Title: Mouse activated CD8+ T cells treated with the neddylation inhibitor MLN4924

Activated wild-type mouse CD8+ T cells were treated with MLN4924 (pevonedistat) and compared with untreated activated cells. MLN4924 inhibits the NEDD8-activating enzyme, blocking neddylation and thereby inactivating cullin-RING ubiquitin ligases, whose substrates then tend to accumulate.

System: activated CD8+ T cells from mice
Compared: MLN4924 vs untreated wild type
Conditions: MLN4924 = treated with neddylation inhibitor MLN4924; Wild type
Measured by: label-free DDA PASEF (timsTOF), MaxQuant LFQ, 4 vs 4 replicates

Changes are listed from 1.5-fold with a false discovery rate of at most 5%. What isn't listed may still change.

Of 2061 proteins compared, 9 were higher and 9 lower in “MLN4924” than in “Wild type”.

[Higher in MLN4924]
Symbol	Protein name	Fold	Replicates agreeing	q
Casp6	Caspase-6	7.8-fold	4/4	0.008
Metap2	Methionine aminopeptidase 2	4.2-fold	4/4	0.001
Morf4l1	Mortality factor 4-like protein 1	3.9-fold	4/4	0.008
Uck2	Uridine-cytidine kinase 2	2.9-fold	4/4	0.009
Txnrd1	Thioredoxin reductase 1, cytoplasmic	2.8-fold	4/4	0.001
Esd	S-formylglutathione hydrolase	2.5-fold	4/4	0.006
Satb1	DNA-binding protein SATB1	1.8-fold	4/4	0.008
Ddb1	DNA damage-binding protein 1	1.7-fold	4/4	0.01
Rrm1	Ribonucleoside-diphosphate reductase large subunit	1.5-fold	4/4	0.008

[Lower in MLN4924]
Symbol	Name	Fold	Replicates agreeing	q
Ndrg1	Protein NDRG1	3.9-fold	4/4	0.03
Slc2a3	Solute carrier family 2, facilitated glucose transporter member 3	2.5-fold	4/4	0.001
Suclg2	Succinate--CoA ligase [GDP-forming] subunit beta, mitochondrial	2.1-fold	4/4	0.03
Ndufs1	NADH-ubiquinone oxidoreductase 75 kDa subunit, mitochondrial	2.1-fold	4/4	0.009
Fam162a	Protein FAM162A	2.1-fold	4/4	0.008
Ero1a	ERO1-like protein alpha	1.8-fold	4/4	0.008
Oat	Ornithine aminotransferase, mitochondrial	1.8-fold	4/4	0.01
Ctsd	Cathepsin D	1.6-fold	4/4	0.05
Itgb2	Integrin beta-2	1.6-fold	4/4	0.02

Hypoxia-inducible proteins Ndrg1, Slc2a3, Fam162a and Ero1a are lower after treatment, together with mitochondrial enzymes such as Suclg2, Ndufs1 and Oat. Among the proteins that rise are Txnrd1, a target of the cullin-regulated transcription factor NRF2, and Ddb1, the adaptor of cullin-4 ligases.